Protein content of cultured mouse MH22a hepatoma cells (rows 1–252 of 6302)

MH22a is a mouse hepatoma cell line grown as an adherent monolayer in serum-containing medium. Whole cells of the untreated parental line were lysed, digested and quantified with isobaric tags. They served as the reference for a subline selected for resistance to tirapazamine, a benzotriazine di-N-oxide whose one-electron reduction produces free radicals.

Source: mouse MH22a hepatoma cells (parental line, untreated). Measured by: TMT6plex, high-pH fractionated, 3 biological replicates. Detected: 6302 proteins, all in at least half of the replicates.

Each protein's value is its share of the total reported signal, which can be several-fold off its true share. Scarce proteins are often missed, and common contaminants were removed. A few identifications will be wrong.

1. Plectin (Plec) [Q9QXS1]  5700 ppm
2. Alpha-enolase (Eno1) [P17182]  5200 ppm
3. Pyruvate kinase PKM (Pkm) [P52480]  3600 ppm
4. Cytoplasmic dynein 1 heavy chain 1 (Dync1h1) [Q9JHU4]  3600 ppm
5. Myosin-9 (Myh9) [Q8VDD5]  3300 ppm
6. Nucleoprotein TPR (Tpr) [F6ZDS4]  2700 ppm
7. Protein Ahnak (Ahnak) [E9Q616]  2700 ppm
8. Elongation factor 1-alpha 1 (Eef1a1) [P10126]  2600 ppm
9. Nucleolin (Ncl) [P09405]  2500 ppm
10. Endoplasmin (Hsp90b1) [P08113]  2400 ppm
11. Eukaryotic translation initiation factor 3 subunit A (Eif3a) [P23116]  2300 ppm
12. Spectrin alpha chain, non-erythrocytic 1 (Sptan1) [A3KGU5]  2300 ppm
13. Filamin-B (Flnb) [Q80X90]  2200 ppm
14. E3 ubiquitin-protein ligase HUWE1 (Huwe1) [A2AFQ0]  2200 ppm
15. Heat shock protein HSP 90-alpha (Hsp90aa1) [P07901]  2100 ppm
16. Keratin, type II cytoskeletal 8 (Krt8) [P11679]  2000 ppm
17. Microtubule-actin cross-linking factor 1 (Macf1) [A0A0A0MQH5]  2000 ppm
18. Heat shock cognate 71 kDa protein (Hspa8) [P63017]  1900 ppm
19. E3 SUMO-protein ligase RanBP2 (Ranbp2) [Q9ERU9]  1900 ppm
20. Heterogeneous nuclear ribonucleoprotein U (Hnrnpu) [Q8VEK3]  1800 ppm
21. Malate dehydrogenase, mitochondrial (Mdh2) [P08249]  1700 ppm
22. Clathrin heavy chain (Cltc) [Q5SXR6]  1700 ppm
23. Keratin, type I cytoskeletal 18 (Krt18) [P05784]  1700 ppm
24. Fatty acid synthase (Fasn) [P19096]  1700 ppm
25. ATP synthase subunit alpha (Atp5a1) [D3Z6F5]  1700 ppm
26. Endoplasmic reticulum chaperone BiP (Hspa5) [P20029]  1700 ppm
27. Filamin, alpha (Flna) [B7FAU9]  1700 ppm
28. Protein disulfide-isomerase A3 (Pdia3) [P27773]  1600 ppm
29. Proliferation marker protein Ki-67 (Mki67) [E9PVX6]  1600 ppm
30. Elongation factor 2 (Eef2) [P58252]  1600 ppm
31. E3 ubiquitin-protein ligase UBR4 (Ubr4) [A2AN08]  1600 ppm
32. Nuclear mitotic apparatus protein 1 (Numa1) [E9Q7G0]  1500 ppm
33. Eukaryotic translation initiation factor 4B (Eif4b) [Q8BGD9]  1500 ppm
34. Protein disulfide-isomerase A4 (Pdia4) [A0A0R4J0Z1]  1500 ppm
35. Ribosome-binding protein 1 (Rrbp1) [A2AVJ7]  1500 ppm
36. Heat shock 70 kDa protein 4 (Hspa4) [Q3U2G2]  1500 ppm
37. Prelamin-A/C (Lmna) [P48678]  1500 ppm
38. Multifunctional protein CAD (Cad) [B2RQC6]  1500 ppm
39. Stress-70 protein, mitochondrial (Hspa9) [P38647]  1500 ppm
40. Rho-associated protein kinase (Rock2) [F8VPK5]  1500 ppm
41. DNA topoisomerase 2-alpha (Top2a) [Q01320]  1500 ppm
42. Moesin (Msn) [P26041]  1400 ppm
43. L-lactate dehydrogenase (Ldha) [G5E8N5]  1400 ppm
44. Bifunctional glutamate/proline--tRNA ligase (Eprs1) [Q8CGC7]  1400 ppm
45. High density lipoprotein (HDL) binding protein, isoform CRA_d (Hdlbp) [Q3U4Z7]  1400 ppm
46. 60 kDa heat shock protein, mitochondrial (Hspd1) [P63038]  1400 ppm
47. Gelsolin (Gsn) [P13020]  1400 ppm
48. Spectrin beta chain, non-erythrocytic 1 (Sptbn1) [Q62261]  1400 ppm
49. Tyrosine-protein kinase BAZ1B (Baz1b) [Q9Z277]  1400 ppm
50. Talin-1 (Tln1) [P26039]  1400 ppm
51. Microtubule-associated protein 1B (Map1b) [P14873]  1400 ppm
52. Protein disulfide-isomerase (P4hb) [P09103]  1400 ppm
53. Structural maintenance of chromosomes protein (Smc3) [Q1HL32]  1400 ppm
54. Nestin (Nes) [Q6P5H2]  1300 ppm
55. Structural maintenance of chromosomes protein (Smc4) [E9Q2X6]  1300 ppm
56. Filamin-C (Flnc) [D3YW87]  1300 ppm
57. ATP-dependent RNA helicase A (Dhx9) [A0A087WPL5]  1300 ppm
58. Large ribosomal subunit protein eL6 (Rpl6) [P47911]  1300 ppm
59. Structural maintenance of chromosomes protein 1A (Smc1a) [Q9CU62]  1300 ppm
60. T-complex protein 1 subunit theta (Cct8) [P42932]  1300 ppm
61. T-complex protein 1 subunit gamma (Cct3) [P80318]  1300 ppm
62. Cullin-associated NEDD8-dissociated protein 1 (Cand1) [Q6ZQ38]  1300 ppm
63. DNA replication licensing factor MCM3 (Mcm3) [P25206]  1300 ppm
64. Structural maintenance of chromosomes flexible hinge domain-containing protein 1 (Smchd1) [Q6P5D8]  1300 ppm
65. MICOS complex subunit MIC60 (Immt) [E9PVS5]  1300 ppm
66. Heterogeneous nuclear ribonucleoproteins A2/B1 (Hnrnpa2b1) [O88569]  1300 ppm
67. Heat shock protein HSP 90-beta (Hsp90ab1) [P11499]  1200 ppm
68. Stress-induced-phosphoprotein 1 (Stip1) [Q60864]  1200 ppm
69. Phosphoglycerate kinase 1 (Pgk1) [P09411]  1200 ppm
70. Aconitate hydratase, mitochondrial (Aco2) [Q99KI0]  1200 ppm
71. Peroxiredoxin-1 (Prdx1) [P35700]  1200 ppm
72. Structural maintenance of chromosomes protein 2 (Smc2) [Q8CG48]  1200 ppm
73. Thyroid hormone receptor-associated protein 3 (Thrap3) [Q569Z6]  1200 ppm
74. Ras GTPase-activating-like protein IQGAP1 (Iqgap1) [Q9JKF1]  1200 ppm
75. Probable ubiquitin carboxyl-terminal hydrolase FAF-X (Usp9x) [G3UY52]  1200 ppm
76. U5 small nuclear ribonucleoprotein 200 kDa helicase (Snrnp200) [Q6P4T2]  1200 ppm
77. T-complex protein 1 subunit delta (Cct4) [P80315]  1200 ppm
78. Annexin A2 (Anxa2) [P07356]  1200 ppm
79. Desmoplakin (Dsp) [E9Q557]  1200 ppm
80. A-kinase anchor protein 9 (Akap9) [E9QQ10]  1100 ppm
81. Kinectin (Ktn1) [F8VQC7]  1100 ppm
82. Src substrate cortactin (Cttn) [Q60598]  1100 ppm
83. Protein Mdn1 (Mdn1) [A2ANY6]  1100 ppm
84. C-1-tetrahydrofolate synthase, cytoplasmic (Mthfd1) [Q922D8]  1100 ppm
85. T-complex protein 1 subunit beta (Cct2) [P80314]  1100 ppm
86. DNA repair protein RAD50 (Rad50) [Q5SV02]  1100 ppm
87. Nucleolar RNA helicase 2 (Ddx21) [Q9JIK5]  1100 ppm
88. Poly [ADP-ribose] polymerase (Parp1) [Q921K2]  1100 ppm
89. NADPH--cytochrome P450 reductase (Por) [P37040]  1100 ppm
90. Pre-mRNA-processing-splicing factor 8 (Prpf8) [Q99PV0]  1000 ppm
91. Ubiquitin-activating enzyme E1, Chr X (Uba1) [B9EHN0]  1000 ppm
92. T-complex protein 1 subunit eta (Cct7) [P80313]  1000 ppm
93. IgE-binding protein (Iap) [P03975]  1000 ppm
94. DNA (cytosine-5)-methyltransferase (Dnmt1) [J3QNW0]  1000 ppm
95. Valine--tRNA ligase (Vars) [G3UZX1]  1000 ppm
96. Coatomer subunit alpha (Copa) [Q8CIE6]  1000 ppm
97. MYB binding protein (P160) 1a, isoform CRA_b (Mybbp1a) [Q3U2W2]  1000 ppm
98. Leucine-rich PPR motif-containing protein, mitochondrial (Lrpprc) [Q6PB66]  1000 ppm
99. Band 4.1-like protein 2 (Epb41l2) [O70318]  1000 ppm
100. Vinculin (Vcl) [Q64727]  1000 ppm
101. Transketolase (Tkt) [P40142]  1000 ppm
102. T-complex protein 1 subunit epsilon (Cct5) [P80316]  1000 ppm
103. Fructose-bisphosphate aldolase (Aldoa) [A6ZI44]  990 ppm
104. DNA helicase (Mcm7) [Q3U4T8]  990 ppm
105. Programmed cell death 6-interacting protein (Pdcd6ip) [Q9WU78]  990 ppm
106. T-complex protein 1 subunit alpha (Tcp1) [P11983]  980 ppm
107. Alpha-actinin-4 (Actn4) [P57780]  970 ppm
108. DNA replication licensing factor MCM6 (Mcm6) [P97311]  970 ppm
109. Glycine--tRNA ligase (Gars1) [Q9CZD3]  960 ppm
110. Presequence protease, mitochondrial (Pitrm1) [Q8K411]  950 ppm
111. Elongation factor 1-gamma (Eef1g) [Q4FZK2]  940 ppm
112. SWI/SNF-related matrix-associated actin-dependent regulator of chromatin subfamily A member 5 (Smarca5) [Q91ZW3]  930 ppm
113. Peptidyl-prolyl cis-trans isomerase FKBP4 (Fkbp4) [P30416]  930 ppm
114. Trifunctional purine biosynthetic protein adenosine-3 (Gart) [Q64737]  920 ppm
115. Prohibitin-2 (Phb2) [O35129]  920 ppm
116. FACT complex subunit SPT16 (Supt16) [G3X956]  920 ppm
117. Baculoviral IAP repeat-containing protein 6 (Birc6) [S4R1L5]  910 ppm
118. Protein RRP5 homolog (Pdcd11) [Q6NS46]  900 ppm
119. Tight junction protein 2 (Tjp2) [Q9Z0U1]  900 ppm
120. Glucose-6-phosphate 1-dehydrogenase X (G6pdx) [Q00612]  900 ppm
121. Chromodomain-helicase-DNA-binding protein 4 (Chd4) [E9QAS4]  900 ppm
122. T-complex protein 1 subunit zeta (Cct6a) [P80317]  900 ppm
123. Fascin (Fscn1) [Q61553]  900 ppm
124. Afadin (Mllt4) [D3Z7L2]  890 ppm
125. Cytoskeleton-associated protein 5 (Ckap5) [A0A0R4J0K2]  890 ppm
126. Nesprin-2 (Syne2) [E9QP46]  890 ppm
127. E3 ubiquitin-protein ligase RNF213 (Rnf213) [A0A171EBL2]  880 ppm
128. Prolyl 4-hydroxylase subunit alpha-1 (P4ha1) [Q60715]  880 ppm
129. Protein RCC2 (Rcc2) [Q8BK67]  880 ppm
130. DNA replication licensing factor MCM4 (Mcm4) [P49717]  870 ppm
131. Histone H4 (Hist2h4) [B2RTM0]  870 ppm
132. Nucleoside diphosphate kinase (Gm20390) [E9PZF0]  870 ppm
133. Alpha actinin 1a (Actn1) [A1BN54]  860 ppm
134. Eukaryotic translation initiation factor 3 subunit C (Eif3c) [Q8R1B4]  860 ppm
135. Trifunctional enzyme subunit alpha, mitochondrial (Hadha) [Q8BMS1]  860 ppm
136. Serine hydroxymethyltransferase, mitochondrial (Shmt2) [Q9CZN7]  860 ppm
137. ATP-citrate synthase (Acly) [Q3V117]  860 ppm
138. Dolichyl-diphosphooligosaccharide--protein glycosyltransferase subunit 1 (Rpn1) [Q91YQ5]  850 ppm
139. Protein Cald1 (Cald1) [E9QA15]  850 ppm
140. ATP synthase F(1) complex catalytic subunit beta, mitochondrial (Atp5f1b) [P56480]  850 ppm
141. DNA-directed RNA polymerase subunit (Polr2a) [A0A0R4J0V5]  850 ppm
142. Microtubule-associated protein (Map4) [A0A140T8T5]  840 ppm
143. Eukaryotic translation initiation factor 5B (Eif5b) [Q05D44]  840 ppm
144. Alanine--tRNA ligase, cytoplasmic (Aars1) [Q8BGQ7]  840 ppm
145. Annexin A5 (Anxa5) [P48036]  840 ppm
146. ADP/ATP translocase 2 (Slc25a5) [P51881]  840 ppm
147. Small ribosomal subunit protein eS4 (Rps4x) [P62702]  840 ppm
148. Lon protease homolog, mitochondrial (Lonp1) [Q8CGK3]  830 ppm
149. Inositol 1,4,5-trisphosphate-gated calcium channel ITPR3 (Itpr3) [P70227]  830 ppm
150. Protein Utrn (Utrn) [E9Q6R7]  830 ppm
151. Cation-independent mannose-6-phosphate receptor (Igf2r) [Q07113]  830 ppm
152. Tryptophan--tRNA ligase, cytoplasmic (Wars1) [P32921]  820 ppm
153. Protein PRRC2C (Prrc2c) [A0A0A0MQ79]  820 ppm
154. Lamin-B1 (Lmnb1) [P14733]  820 ppm
155. Kinesin-like protein KIF11 (Kif11) [Q6P9P6]  810 ppm
156. Transaldolase (Taldo1) [Q93092]  810 ppm
157. Ribosomal protein L19 (Rpl19) [A2A547]  810 ppm
158. Isoleucine--tRNA ligase, cytoplasmic (Iars1) [Q8BU30]  810 ppm
159. Early endosome antigen 1 (Eea1) [Q8BL66]  800 ppm
160. Large ribosomal subunit protein uL2 (Rpl8) [P62918]  800 ppm
161. Staphylococcal nuclease domain-containing protein 1 (Snd1) [Q78PY7]  800 ppm
162. Transitional endoplasmic reticulum ATPase (Vcp) [Q01853]  790 ppm
163. N-alpha-acetyltransferase 15, NatA auxiliary subunit (Naa15) [G3X8Y3]  790 ppm
164. Probable ATP-dependent RNA helicase DDX46 (Ddx46) [Q569Z5]  790 ppm
165. Large ribosomal subunit protein uL18 (Rpl5) [P47962]  790 ppm
166. Tight junction protein ZO-1 (Tjp1) [A0A0U1RPB2]  790 ppm
167. DNA damage-binding protein 1 (Ddb1) [Q3U1J4]  790 ppm
168. Calnexin (Canx) [P35564]  790 ppm
169. ATP-dependent 6-phosphofructokinase (Pfkp) [Q8C605]  780 ppm
170. MCG18410, isoform CRA_a (Ddx23) [D3Z0M9]  770 ppm
171. Protein phosphatase 1 regulatory subunit 12A (Ppp1r12a) [Q9DBR7]  760 ppm
172. Intermembrane lipid transfer protein VPS13C (Vps13c) [Q8BX70]  760 ppm
173. NSFL1 cofactor p47 (Nsfl1c) [A2AT02]  760 ppm
174. CCR4-NOT transcription complex subunit 1 (Cnot1) [Q6ZQ08]  760 ppm
175. Serine/arginine repetitive matrix protein 2 (Srrm2) [A0A087WRX8]  760 ppm
176. Vimentin (Vim) [P20152]  760 ppm
177. HEAT repeat containing 1 (Heatr1) [G3X9B1]  760 ppm
178. Aldo-keto reductase family 1 member B1 (Akr1b1) [P45376]  750 ppm
179. Heterogeneous nuclear ribonucleoprotein K (Hnrnpk) [B2M1R6]  750 ppm
180. Probable ATP-dependent RNA helicase DDX27 (Ddx27) [Q921N6]  750 ppm
181. Aspartate--tRNA ligase, cytoplasmic (Dars1) [Q922B2]  750 ppm
182. 6-phosphogluconate dehydrogenase, decarboxylating (Pgd) [Q9DCD0]  750 ppm
183. Exportin-2 (Cse1l) [Q9ERK4]  750 ppm
184. Importin subunit beta-1 (Kpnb1) [P70168]  740 ppm
185. Hexokinase-2 (Hk2) [E9Q5B5]  740 ppm
186. Probable ATP-dependent RNA helicase DDX5 (Ddx5) [Q61656]  740 ppm
187. Eukaryotic translation initiation factor 4 gamma 1 (Eif4g1) [E9PVC5]  730 ppm
188. DNA ligase (Lig1) [Q3U4X8]  730 ppm
189. Far upstream element-binding protein 2 (Khsrp) [Q3U0V1]  730 ppm
190. DNA topoisomerase 1 (Top1) [Q04750]  730 ppm
191. 40S ribosomal protein S16 (Rps16) [A4FUS1]  730 ppm
192. Heterogeneous nuclear ribonucleoprotein M (Hnrnpm) [Q9D0E1]  720 ppm
193. Hypoxia up-regulated protein 1 (Hyou1) [Q9JKR6]  720 ppm
194. Nucleolar protein 56 (Nop56) [Q9D6Z1]  720 ppm
195. Protein Serpinb9b (Serpinb9b) [Q9DAV6]  720 ppm
196. Calreticulin (Calr) [B2MWM9]  720 ppm
197. Kinesin-1 heavy chain (Kif5b) [Q61768]  710 ppm
198. Small ribosomal subunit protein uS3 (Rps3) [P62908]  710 ppm
199. Arginine--tRNA ligase, cytoplasmic (Rars1) [Q9D0I9]  710 ppm
200. ATP-binding cassette sub-family E member 1 (Abce1) [P61222]  710 ppm
201. Glucose-6-phosphate isomerase (Gpi) [P06745]  710 ppm
202. Treacle protein (Tcof1) [H3BL37]  700 ppm
203. 26S proteasome non-ATPase regulatory subunit 1 (Psmd1) [Q3TXS7]  700 ppm
204. Kinetochore-associated protein 1 (Kntc1) [Q8C3Y4]  700 ppm
205. DNA replication licensing factor MCM5 (Mcm5) [P49718]  700 ppm
206. Heterogeneous nuclear ribonucleoprotein L (Hnrnpl) [G5E924]  690 ppm
207. Lupus La protein homolog (Ssb) [P32067]  690 ppm
208. Cofilin-1 (Cfl1) [F8WGL3]  680 ppm
209. Microtubule-associated protein 1A (Map1a) [A2ARP8]  680 ppm
210. Pericentriolar material 1 protein (Pcm1) [Q9R0L6]  680 ppm
211. Tyrosine--tRNA ligase (Yars) [A2A7S7]  680 ppm
212. STE20-like serine/threonine-protein kinase (Slk) [O54988]  680 ppm
213. Apoptotic chromatin condensation inducer in the nucleus (Acin1) [F6RJ39]  680 ppm
214. Transport and Golgi organization protein 1 homolog (Mia3) [Q8BI84]  680 ppm
215. Protein Nup205 (Nup205) [A0A0J9YUD5]  670 ppm
216. Splicing factor 3B subunit 2 (Sf3b2) [Q3UJB0]  670 ppm
217. RRP12-like protein (Rrp12) [Q3UJA1]  670 ppm
218. Putative helicase MOV-10 (Mov10) [D3YVL0]  670 ppm
219. Small ribosomal subunit protein uS4 (Rps9) [Q6ZWN5]  670 ppm
220. Nuclear pore complex protein Nup93 (Nup93) [Q8BJ71]  670 ppm
221. Peripherin (Prph) [P15331]  660 ppm
222. Cordon-bleu protein-like 1 (Cobll1) [Q3UMF0]  660 ppm
223. Zinc finger protein 638 (Zfp638) [A0A0N4SV80]  660 ppm
224. SAFB-like transcription modulator (Sltm) [Q8CH25]  660 ppm
225. RNA-binding protein Raly (Raly) [Q64012]  660 ppm
226. Adenylyl cyclase-associated protein 1 (Cap1) [P40124]  660 ppm
227. Catenin alpha-1 (Ctnna1) [P26231]  650 ppm
228. Phosphoglucomutase-1 (Pgm1) [Q9D0F9]  650 ppm
229. DNA topoisomerase 2-beta (Top2b) [Q64511]  650 ppm
230. Tubulin-specific chaperone D (Tbcd) [Q8BYA0]  650 ppm
231. Mitochondrial adenyl nucleotide antiporter SLC25A24 (Slc25a24) [Q8BMD8]  650 ppm
232. Nuclear autoantigenic sperm protein (Nasp) [B1AU75]  650 ppm
233. Nucleolar and coiled-body phosphoprotein 1 (Nolc1) [E9Q5C9]  650 ppm
234. Fumarate hydratase, mitochondrial (Fh) [P97807]  650 ppm
235. E3 ubiquitin-protein ligase TRIP12 (Trip12) [A0A087WNZ7]  650 ppm
236. 14-3-3 protein theta (Ywhaq) [F6VW30]  650 ppm
237. D-3-phosphoglycerate dehydrogenase (Phgdh) [Q61753]  640 ppm
238. RNA cytosine C(5)-methyltransferase NSUN2 (Nsun2) [Q1HFZ0]  640 ppm
239. Bcl-2-associated transcription factor 1 (Bclaf1) [Q8K019]  640 ppm
240. CAP-Gly domain-containing linker protein 1 (Clip1) [F7CB97]  640 ppm
241. Pre-mRNA-processing factor 6 (Prpf6) [Q91YR7]  640 ppm
242. 26S proteasome non-ATPase regulatory subunit 3 (Psmd3) [P14685]  640 ppm
243. Small ribosomal subunit protein uS5 (Rps2) [P25444]  640 ppm
244. ATP-dependent RNA helicase DHX15 (Dhx15) [O35286]  640 ppm
245. eIF5-mimic protein 1 (Bzw2) [Q91VK1]  640 ppm
246. Tripeptidyl-peptidase 2 (Tpp2) [Q64514]  640 ppm
247. Triosephosphate isomerase (Tpi1) [P17751]  640 ppm
248. Ras GTPase-activating-like protein IQGAP2 (Iqgap2) [Q3UQ44]  630 ppm
249. Chromosome-associated kinesin KIF4 (Kif4) [P33174]  630 ppm
250. 14-3-3 protein epsilon (Ywhae) [P62259]  630 ppm
251. Peroxisomal multifunctional enzyme type 2 (Hsd17b4) [P51660]  630 ppm
252. Rho GDP-dissociation inhibitor 1 (Arhgdia) [Q99PT1]  630 ppm

Glycolytic enzymes such as alpha-enolase and pyruvate kinase rank near the top, alongside large cytoskeletal proteins like plectin, myosin-9 and filamins. Keratins 8 and 18, the typical simple-epithelial keratins of hepatocytes, are prominent. Ki-67 and topoisomerase 2-alpha are relatively high, fitting a dividing cell line.